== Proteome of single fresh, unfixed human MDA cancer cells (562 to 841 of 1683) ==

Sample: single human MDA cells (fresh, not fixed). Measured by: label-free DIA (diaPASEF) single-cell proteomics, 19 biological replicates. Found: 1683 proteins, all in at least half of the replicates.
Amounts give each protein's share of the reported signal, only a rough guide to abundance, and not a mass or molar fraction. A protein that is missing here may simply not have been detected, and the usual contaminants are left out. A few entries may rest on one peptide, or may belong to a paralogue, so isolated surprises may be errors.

Pancreatic adenocarcinoma up-regulated factor (ZG16B): 0.041%; Coatomer subunit beta' (COPB2): 0.041%, found in 18 of 19; Integrin-linked kinase-associated serine/threonine phosphatase 2C (ILKAP): 0.041%; ATPase inhibitor, mitochondrial (ATP5IF1): 0.041%, found in 15 of 19; ATP synthase F(0) complex subunit e, mitochondrial (ATP5ME): 0.041%, found in 17 of 19; Opioid growth factor receptor (OGFR): 0.041%; Myosin regulatory light chain 12B (MYL12B/MYL12A): 0.041%; Dihydropyrimidinase-related protein 2 (DPYSL2): 0.041%; Small COPII coat GTPase SAR1A (SAR1A): 0.041%; Calcyclin-binding protein (CACYBP): 0.041%; Alanine--tRNA ligase, cytoplasmic (AARS1): 0.041%; Proliferation-associated protein 2G4 (PA2G4): 0.041%; Eukaryotic translation initiation factor 3 subunit C-like protein (EIF3CL/EIF3C): 0.041%; Heterogeneous nuclear ribonucleoprotein R (HNRNPR): 0.041%; DNA polymerase epsilon subunit 3 (POLE3): 0.041%, found in 17 of 19; ATP-dependent RNA helicase A (DHX9): 0.041%; Cofilin-2 (CFL2): 0.041%, found in 17 of 19.
Calnexin (CANX): 0.041%, found in 18 of 19; Membrane-associated progesterone receptor component 1 (PGRMC1): 0.041%, found in 15 of 19; General transcription factor IIF subunit 1 (GTF2F1): 0.041%; MARCKS-related protein (MARCKSL1): 0.04%; Interleukin enhancer-binding factor 3 (ILF3): 0.04%; Pre-mRNA-processing factor 19 (PRPF19): 0.04%; RNA cytosine C(5)-methyltransferase NSUN2 (NSUN2): 0.04%; ATP synthase F(0) complex subunit f, mitochondrial (ATP5MF): 0.04%, found in 15 of 19; Histone H2A type 2-C (H2AC20/H2AC18): 0.04%, found in 16 of 19; Leucine-rich repeat-containing protein 59 (LRRC59): 0.04%; Protein kinase C and casein kinase substrate in neurons protein 2 (PACSIN2): 0.04%; Vasodilator-stimulated phosphoprotein (VASP): 0.04%; Poly [ADP-ribose] polymerase 1 (PARP1): 0.04%; Proteasome subunit beta type-4 (PSMB4): 0.04%; Costars family protein ABRACL (ABRACL): 0.04%, found in 17 of 19; Alpha-2-macroglobulin receptor-associated protein (LRPAP1): 0.04%, found in 18 of 19; V-type proton ATPase subunit C 1 (ATP6V1C1): 0.04%, found in 18 of 19.
Malignant T-cell-amplified sequence 1 (MCTS1): 0.04%, found in 17 of 19; Alpha-actinin-1 (ACTN1): 0.04%; Poly(A) polymerase alpha (PAPOLA): 0.04%, found in 17 of 19; Exportin-2 (CSE1L): 0.04%; Leukotriene A-4 hydrolase (LTA4H): 0.04%, found in 18 of 19; 26S proteasome non-ATPase regulatory subunit 9 (PSMD9): 0.04%, found in 14 of 19; Coiled-coil domain-containing protein 6 (CCDC6): 0.039%; Trifunctional enzyme subunit alpha, mitochondrial (HADHA): 0.039%; 26S proteasome non-ATPase regulatory subunit 4 (PSMD4): 0.039%; Mitochondrial-processing peptidase subunit beta (PMPCB): 0.039%, found in 17 of 19; Transcription factor BTF3 homolog 4 (BTF3L4): 0.039%, found in 14 of 19; Programmed cell death 6-interacting protein (PDCD6IP): 0.039%, found in 17 of 19; EKC/KEOPS complex subunit TP53RK (TP53RK): 0.039%, found in 18 of 19; Tubulin-specific chaperone A (TBCA): 0.039%, found in 18 of 19; Parkinson disease protein 7 (PARK7): 0.039%; Trifunctional purine biosynthetic protein adenosine-3 (GART): 0.039%; Thioredoxin domain-containing protein 5 (TXNDC5): 0.039%, found in 18 of 19.
ATP-dependent 6-phosphofructokinase, muscle type (PFKM): 0.039%; Lamin-B2 (LMNB2): 0.039%, found in 18 of 19; Poly(U)-binding-splicing factor PUF60 (PUF60): 0.039%, found in 18 of 19; Actin-related protein 2/3 complex subunit 5 (ARPC5): 0.039%, found in 17 of 19; Heterogeneous nuclear ribonucleoprotein F (HNRNPF): 0.038%, found in 18 of 19; DNA topoisomerase 1 (TOP1): 0.038%; 26S proteasome non-ATPase regulatory subunit 14 (PSMD14): 0.038%; Prefoldin subunit 2 (PFDN2): 0.038%; Leucine-rich repeat-containing protein 47 (LRRC47): 0.038%; Exosome complex component RRP42 (EXOSC7): 0.038%, found in 15 of 19; NADH dehydrogenase [ubiquinone] 1 alpha subcomplex subunit 8 (NDUFA8): 0.038%, found in 15 of 19; Ran GTPase-activating protein 1 (RANGAP1): 0.038%; Core histone macro-H2A.1 (MACROH2A1): 0.038%; UDP-glucose 6-dehydrogenase (UGDH): 0.038%, found in 18 of 19; Enhancer of rudimentary homolog (ERH): 0.038%; Interferon-induced transmembrane protein 10 (IFITM10): 0.038%, found in 12 of 19; DNA replication licensing factor MCM2 (MCM2): 0.038%.
Hexokinase-1 (HK1): 0.038%, found in 18 of 19; Cytochrome c oxidase subunit 2 (MT-CO2): 0.038%, found in 18 of 19; ATP synthase F(1) complex subunit delta, mitochondrial (ATP5F1D): 0.038%, found in 18 of 19; Large ribosomal subunit protein eL42 (RPL36A): 0.038%, found in 17 of 19; Eukaryotic translation initiation factor 1 (EIF1): 0.038%; Cystatin-S (CST4): 0.037%; Fructosamine-3-kinase (FN3K): 0.037%, found in 17 of 19; Eukaryotic translation initiation factor 2 subunit 3 (EIF2S3): 0.037%; Staphylococcal nuclease domain-containing protein 1 (SND1): 0.037%; Plastin-3 (PLS3): 0.037%; Tubulin beta-3 chain (TUBB3): 0.037%; Small ribosomal subunit protein eS27 (RPS27): 0.037%; mRNA turnover protein 4 homolog (MRTO4): 0.037%; Heterogeneous nuclear ribonucleoprotein A/B (HNRNPAB): 0.037%; Translationally-controlled tumor protein (TPT1): 0.037%; Charged multivesicular body protein 2a (CHMP2A): 0.037%, found in 16 of 19; Thyroid hormone receptor-associated protein 3 (THRAP3): 0.037%, found in 16 of 19.
ATP-dependent RNA helicase DDX42 (DDX42): 0.037%, found in 17 of 19; Plastin-2 (LCP1): 0.037%; Cytoplasmic dynein 1 heavy chain 1 (DYNC1H1): 0.037%; Polyribonucleotide nucleotidyltransferase 1, mitochondrial (PNPT1): 0.037%; Eukaryotic translation initiation factor 4E (EIF4E): 0.037%; Complement component 1 Q subcomponent-binding protein, mitochondrial (C1QBP): 0.037%; Glucose-6-phosphate 1-dehydrogenase (G6PD): 0.036%, found in 17 of 19; Serine/threonine-protein phosphatase PGAM5, mitochondrial (PGAM5): 0.036%, found in 18 of 19; Peptidyl-prolyl cis-trans isomerase FKBP2 (FKBP2): 0.036%, found in 18 of 19; Acyl-protein thioesterase 1 (LYPLA1): 0.036%; Aminoacyl tRNA synthase complex-interacting multifunctional protein 1 (AIMP1): 0.036%; F-actin-capping protein subunit beta (CAPZB): 0.036%; Aspartyl aminopeptidase (DNPEP): 0.036%, found in 16 of 19; Heat shock 70 kDa protein 4 (HSPA4): 0.036%; Nucleosome assembly protein 1-like 4 (NAP1L4): 0.036%; Protein Dr1 (DR1): 0.036%, found in 17 of 19; Exosome complex exonuclease RRP44 (DIS3): 0.036%.
Peroxiredoxin-5, mitochondrial (PRDX5): 0.036%, found in 18 of 19; Chromobox protein homolog 5 (CBX5): 0.036%, found in 17 of 19; 26S proteasome non-ATPase regulatory subunit 12 (PSMD12): 0.036%, found in 17 of 19; BolA-like protein 2 (BOLA2): 0.036%, found in 18 of 19; Large ribosomal subunit protein uL16 (RPL10): 0.036%; Dolichyl-diphosphooligosaccharide--protein glycosyltransferase subunit 1 (RPN1): 0.036%; Septin-2 (SEPTIN2): 0.036%; Host cell factor 1 (HCFC1): 0.036%; Thymocyte nuclear protein 1 (THYN1): 0.036%, found in 14 of 19; Density-regulated protein (DENR): 0.036%, found in 12 of 19; Tyrosine-protein kinase CSK (CSK): 0.035%, found in 18 of 19; Cyclin-dependent kinase 2 (CDK2): 0.035%, found in 17 of 19; Ubiquitin-like modifier-activating enzyme 1 (UBA1): 0.035%; Small ribosomal subunit protein uS19 (RPS15): 0.035%; Eukaryotic translation initiation factor 3 subunit L (EIF3L): 0.035%; RNA-binding motif protein, X chromosome (RBMX): 0.035%; Serine-threonine kinase receptor-associated protein (STRAP): 0.035%.
DNA (cytosine-5)-methyltransferase 1 (DNMT1): 0.035%, found in 18 of 19; 26S proteasome non-ATPase regulatory subunit 11 (PSMD11): 0.035%; Ribose-phosphate pyrophosphokinase 1 (PRPS1): 0.035%; T-complex protein 1 subunit zeta-2 (CCT6B): 0.035%, found in 11 of 19; Eukaryotic translation initiation factor 3 subunit I (EIF3I): 0.035%; EH domain-containing protein 1 (EHD1): 0.035%, found in 17 of 19; Protein disulfide-isomerase (P4HB): 0.035%; Exosome complex component RRP41 (EXOSC4): 0.034%, found in 18 of 19; Forkhead box protein K1 (FOXK1): 0.034%, found in 15 of 19; Proteasome subunit alpha type-6 (PSMA6): 0.034%; Ataxin-2-like protein (ATXN2L): 0.034%, found in 18 of 19; Far upstream element-binding protein 3 (FUBP3): 0.034%, found in 18 of 19; Methylosome subunit pICln (CLNS1A): 0.034%, found in 17 of 19; Ribonuclease inhibitor (RNH1): 0.034%; Actin, alpha cardiac muscle 1 (ACTC1): 0.034%, found in 17 of 19; Dolichyl-diphosphooligosaccharide--protein glycosyltransferase subunit DAD1 (DAD1): 0.034%, found in 16 of 19; ATP synthase F(1) complex subunit gamma, mitochondrial (ATP5F1C): 0.034%, found in 18 of 19.
Hydroxyacyl-coenzyme A dehydrogenase, mitochondrial (HADH): 0.034%, found in 18 of 19; YTH domain-containing family protein 3 (YTHDF3): 0.034%, found in 18 of 19; PEST proteolytic signal-containing nuclear protein (PCNP): 0.034%, found in 16 of 19; U2 small nuclear ribonucleoprotein B'' (SNRPB2): 0.034%; T-complex protein 1 subunit epsilon (CCT5): 0.034%; Cullin-1 (CUL1): 0.034%, found in 17 of 19; SRA stem-loop-interacting RNA-binding protein, mitochondrial (SLIRP): 0.034%, found in 15 of 19; Nucleolar pre-ribosomal-associated protein 1 (URB1): 0.034%, found in 13 of 19; Calumenin (CALU): 0.034%, found in 15 of 19; Peptidyl-prolyl cis-trans isomerase FKBP5 (FKBP5): 0.034%, found in 16 of 19; 26S proteasome non-ATPase regulatory subunit 6 (PSMD6): 0.034%, found in 18 of 19; Leucine-rich PPR motif-containing protein, mitochondrial (LRPPRC): 0.034%; Copine-1 (CPNE1): 0.033%, found in 16 of 19; Eukaryotic translation initiation factor 3 subunit B (EIF3B): 0.033%; Protein phosphatase methylesterase 1 (PPME1): 0.033%, found in 16 of 19; Quinone oxidoreductase (CRYZ): 0.033%, found in 18 of 19; 26S proteasome non-ATPase regulatory subunit 5 (PSMD5): 0.033%, found in 18 of 19.
Aconitate hydratase, mitochondrial (ACO2): 0.033%; 3-hydroxyacyl-CoA dehydrogenase type-2 (HSD17B10): 0.033%; Cytochrome b-c1 complex subunit Rieske, mitochondrial (UQCRFS1): 0.033%, found in 16 of 19; N-alpha-acetyltransferase 10 (NAA10): 0.033%; Glutamate dehydrogenase 1, mitochondrial (GLUD1): 0.033%, found in 18 of 19; Protein transport protein Sec61 subunit alpha isoform 2 (SEC61A2): 0.033%, found in 13 of 19; Proteasomal ubiquitin receptor ADRM1 (ADRM1): 0.033%, found in 18 of 19; Thioredoxin-related transmembrane protein 1 (TMX1): 0.033%, found in 17 of 19; Delta-1-pyrroline-5-carboxylate synthase (ALDH18A1): 0.033%, found in 18 of 19; Vinexin (SORBS3): 0.033%, found in 15 of 19; Ubiquitin-fold modifier-conjugating enzyme 1 (UFC1): 0.033%, found in 16 of 19; Arginine--tRNA ligase, cytoplasmic (RARS1): 0.033%; Methionine adenosyltransferase 2 subunit beta (MAT2B): 0.032%; Endoplasmic reticulum resident protein 44 (ERP44): 0.032%, found in 15 of 19; Survival of motor neuron-related-splicing factor 30 (SMNDC1): 0.032%, found in 16 of 19; RNA-binding protein FXR2 (FXR2): 0.032%, found in 14 of 19; Ribosomal RNA small subunit methyltransferase NEP1 (EMG1): 0.032%, found in 18 of 19.
SERPINE1 mRNA-binding protein 1 (SERBP1): 0.032%; V-type proton ATPase catalytic subunit A (ATP6V1A): 0.032%, found in 17 of 19; Protein CDV3 homolog (CDV3): 0.032%, found in 17 of 19; Ribosomal L1 domain-containing protein 1 (RSL1D1): 0.032%, found in 18 of 19; Ran-binding protein 6 (RANBP6): 0.032%, found in 15 of 19; Inosine-5'-monophosphate dehydrogenase 1 (IMPDH1): 0.032%, found in 18 of 19; Guanine nucleotide-binding protein-like 3 (GNL3): 0.032%, found in 15 of 19; Phosphoglycerate mutase 1 (PGAM1): 0.032%, found in 18 of 19; Ras-related protein Rab-10 (RAB10): 0.032%; Tubulin--tyrosine ligase-like protein 12 (TTLL12): 0.032%; Non-selective voltage-gated ion channel VDAC1 (VDAC1): 0.032%; Splicing factor 3A subunit 3 (SF3A3): 0.032%; Phenylalanine--tRNA ligase beta subunit (FARSB): 0.032%, found in 18 of 19; PC4 and SFRS1-interacting protein (PSIP1): 0.032%; Parafibromin (CDC73): 0.032%, found in 15 of 19; Protein-L-isoaspartate(D-aspartate) O-methyltransferase (PCMT1): 0.032%, found in 15 of 19; Integrin beta-1 (ITGB1): 0.032%, found in 18 of 19.
Protein S100-A8 (S100A8): 0.031%, found in 18 of 19; 2',5'-phosphodiesterase 12 (PDE12): 0.031%, found in 17 of 19; Rab11 family-interacting protein 4 (RAB11FIP4): 0.031%, found in 11 of 19; RNA-binding protein 39 (RBM39): 0.031%; Serine/arginine-rich splicing factor 5 (SRSF5): 0.031%; Cytoplasmic FMR1-interacting protein 1 (CYFIP1): 0.031%, found in 17 of 19; V-type proton ATPase subunit E 1 (ATP6V1E1): 0.031%, found in 17 of 19; Glutaredoxin-1 (GLRX): 0.031%; Importin subunit beta-1 (KPNB1): 0.031%; Nuclear cap-binding protein subunit 1 (NCBP1): 0.031%; Serine/threonine-protein phosphatase PP1-beta catalytic subunit (PPP1CB): 0.031%; Dual specificity mitogen-activated protein kinase kinase 3 (MAP2K3): 0.031%, found in 17 of 19; Transmembrane emp24 domain-containing protein 9 (TMED9): 0.031%; Stalled ribosome sensor GCN1 (GCN1): 0.031%, found in 18 of 19; 26S proteasome non-ATPase regulatory subunit 8 (PSMD8): 0.031%, found in 18 of 19; Jupiter microtubule associated homolog 2 (JPT2): 0.031%, found in 18 of 19; Eukaryotic translation initiation factor 3 subunit J (EIF3J): 0.031%, found in 17 of 19.
DNA-directed RNA polymerase II subunit RPB2 (POLR2B): 0.031%, found in 14 of 19; Serpin B8 (SERPINB8): 0.031%, found in 15 of 19; Annexin A7 (ANXA7): 0.031%, found in 15 of 19; Nucleolar protein 58 (NOP58): 0.031%; Coatomer subunit delta (ARCN1): 0.031%, found in 17 of 19; ELAV-like protein 1 (ELAVL1): 0.031%, found in 16 of 19; Small ribosomal subunit protein eS21 (RPS21): 0.031%; THO complex subunit 4 (ALYREF): 0.031%; ATP synthase peripheral stalk subunit b, mitochondrial (ATP5PB): 0.031%, found in 18 of 19; Heterogeneous nuclear ribonucleoprotein A3 (HNRNPA3): 0.03%; Ras GTPase-activating-like protein IQGAP1 (IQGAP1): 0.03%; Serine/threonine-protein phosphatase 2A catalytic subunit alpha isoform (PPP2CA): 0.03%, found in 14 of 19; Sorting nexin-3 (SNX3): 0.03%, found in 12 of 19; Eukaryotic translation initiation factor 3 subunit A (EIF3A): 0.03%; Pre-rRNA-processing protein TSR1 homolog (TSR1): 0.03%; Phosphoribosyl pyrophosphate synthase-associated protein 2 (PRPSAP2): 0.03%, found in 16 of 19; Aldehyde dehydrogenase X, mitochondrial (ALDH1B1): 0.03%, found in 18 of 19.
Fructose-bisphosphate aldolase C (ALDOC): 0.03%, found in 17 of 19; General transcription factor II-I (GTF2I): 0.03%; EKC/KEOPS complex subunit TPRKB (TPRKB): 0.03%, found in 16 of 19; Proteasome activator complex subunit 3 (PSME3): 0.03%, found in 18 of 19; Thymosin beta-10 (TMSB10): 0.03%; Ubiquitin-conjugating enzyme E2 K (UBE2K): 0.03%, found in 18 of 19; DnaJ homolog subfamily A member 2 (DNAJA2): 0.03%; Metastasis-associated protein MTA2 (MTA2): 0.03%; Bifunctional 3'-phosphoadenosine 5'-phosphosulfate synthase 1 (PAPSS1): 0.03%, found in 18 of 19; Sorting nexin-6 (SNX6): 0.03%, found in 18 of 19; Cdc42-interacting protein 4 (TRIP10): 0.03%, found in 17 of 19; CTP synthase 1 (CTPS1): 0.03%, found in 17 of 19; Transcription factor p65 (RELA): 0.03%, found in 17 of 19; E3 ubiquitin-protein ligase CHIP (STUB1): 0.03%, found in 16 of 19; Calponin-3 (CNN3): 0.029%; Cysteine and glycine-rich protein 1 (CSRP1): 0.029%, found in 15 of 19; Serine/threonine-protein phosphatase 2A 55 kDa regulatory subunit B alpha isoform (PPP2R2A): 0.029%, found in 18 of 19.
Splicing factor 3B subunit 4 (SF3B4): 0.029%, found in 18 of 19; RNA cytidine acetyltransferase (NAT10): 0.029%, found in 18 of 19; MAP kinase-activated protein kinase 3 (MAPKAPK3): 0.029%, found in 15 of 19; Nuclear pore complex protein Nup50 (NUP50): 0.029%, found in 12 of 19; Eukaryotic translation initiation factor 3 subunit F (EIF3F): 0.029%; Pre-mRNA-processing-splicing factor 8 (PRPF8): 0.029%; Myosin light chain 6B (MYL6B): 0.029%, found in 15 of 19; GDP-L-fucose synthase (GFUS): 0.029%, found in 14 of 19; Ribosomal protein eS27-like (RPS27L): 0.029%; Pyruvate dehydrogenase E1 component subunit alpha, somatic form, mitochondrial (PDHA1): 0.029%, found in 12 of 19; Choline-phosphate cytidylyltransferase A (PCYT1A): 0.029%, found in 17 of 19; Probable ATP-dependent RNA helicase DDX46 (DDX46): 0.029%, found in 17 of 19; Sodium/potassium-transporting ATPase subunit alpha-1 (ATP1A1): 0.029%; Transcription factor BTF3 (BTF3): 0.029%; Phosphatidylinositol 5-phosphate 4-kinase type-2 gamma (PIP4K2C): 0.029%, found in 15 of 19; Actin-related protein 2/3 complex subunit 1A (ARPC1A): 0.029%, found in 15 of 19; Translocon-associated protein subunit alpha (SSR1): 0.029%, found in 16 of 19.
Transmembrane emp24 domain-containing protein 10 (TMED10): 0.029%, found in 16 of 19; Non-histone chromosomal protein HMG-14 (HMGN1): 0.029%, found in 18 of 19; Vacuolar protein sorting-associated protein 4A (VPS4A): 0.028%, found in 15 of 19; Splicing factor 3B subunit 6 (SF3B6): 0.028%, found in 18 of 19; Hexokinase-2 (HK2): 0.028%, found in 16 of 19; Histone deacetylase complex subunit SAP18 (SAP18): 0.028%, found in 16 of 19; Putative ATP-dependent RNA helicase DHX57 (DHX57): 0.028%, found in 10 of 19; Transformer-2 protein homolog beta (TRA2B): 0.028%; Pescadillo homolog (PES1): 0.028%, found in 14 of 19; Spectrin beta chain, non-erythrocytic 1 (SPTBN1): 0.028%, found in 17 of 19; Probable ATP-dependent RNA helicase DDX6 (DDX6): 0.028%; Helicase MOV-10 (MOV10): 0.028%, found in 17 of 19; Histone H1.0 (H1-0): 0.028%, found in 13 of 19; Transcription elongation factor SPT5 (SUPT5H): 0.028%, found in 16 of 19; G-patch domain and KOW motifs-containing protein (GPKOW): 0.028%, found in 16 of 19; Protein SGT1 homolog (SUGT1): 0.028%, found in 18 of 19; ATP-dependent 6-phosphofructokinase, platelet type (PFKP): 0.028%.
26S proteasome non-ATPase regulatory subunit 1 (PSMD1): 0.028%, found in 18 of 19; Dolichyl-diphosphooligosaccharide--protein glycosyltransferase subunit STT3A (STT3A): 0.028%, found in 15 of 19; Alpha-actinin-4 (ACTN4): 0.028%; BRCA2 and CDKN1A-interacting protein (BCCIP): 0.028%; Paraspeckle component 1 (PSPC1): 0.028%, found in 17 of 19; Protein S100-A16 (S100A16): 0.028%, found in 18 of 19; Exosome complex component RRP46 (EXOSC5): 0.028%, found in 18 of 19; Protein Niban 2 (NIBAN2): 0.028%, found in 18 of 19.